## Predicted pseudogene 5478 (Gm5478), Mus musculus [A0A2R8VHP3]

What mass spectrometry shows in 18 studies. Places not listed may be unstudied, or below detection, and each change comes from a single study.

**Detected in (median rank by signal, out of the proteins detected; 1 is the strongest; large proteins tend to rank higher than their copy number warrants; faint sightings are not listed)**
* thoracic aorta: no. 690 of 7900 (1 study)
* bone marrow-derived macrophages (Mus musculus with Mycobacterium avium): no. 920 of 2100 (1 study)
* heart: no. 2400 of 4500 (3 studies, 1400 to 2900)
* small intestine epithelium: no. 2900 of 4900 (1 study)
* testis: no. 3900 of 8600 (1 study)
* pancreatic epithelial cells: no. 3500 of 5400 (1 study)
* brain: no. 4100 of 6700 (2 studies, 3100 to 5000)
* IMG microglial cells: no. 4600 of 8100 (1 study)
* CD8+ T cells: no. 5300 of 7700 (1 study)

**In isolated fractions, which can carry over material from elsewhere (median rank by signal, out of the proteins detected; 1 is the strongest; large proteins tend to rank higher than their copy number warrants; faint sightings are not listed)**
* striatum, synaptosomes: no. 250 of 7800 (1 study)
* small intestinal epithelial cells, cytosol: no. 260 of 4900 (1 study)
* liver, nucleus: no. 240 of 2800 (1 study)
* cultured cancer cell lines, extracellular vesicles: no. 170 of 1400 (1 study)
* brain, nucleus: no. 430 of 3100 (1 study)
* MC3T3-E1 cells, matrix vesicles: no. 340 of 1600 (1 study)
* liver, pericentric heterochromatin: no. 580 of 2100 (1 study)
* brain, pericentric heterochromatin: no. 720 of 2800 (1 study)
* mesothelial cells, cytosol: no. 1100 of 4200 (1 study)

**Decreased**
* matrix vesicles isolated from extracellular matrix of MC3T3-E1 mouse osteoblast cultures; day 21 vs day 7 of osteogenic differentiation: 1.8-fold (n=3)

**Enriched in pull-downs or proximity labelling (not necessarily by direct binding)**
* streptavidin pull-downs of TurboID-biotinylated proteins from mouse N2a neuroblastoma cells stably expressing TurboID, labelled with 50 µM biotin for 30 min; BIN1 isoform 1-TurboID vs cytosolic TurboID proximity labeling: 3-fold (n=3)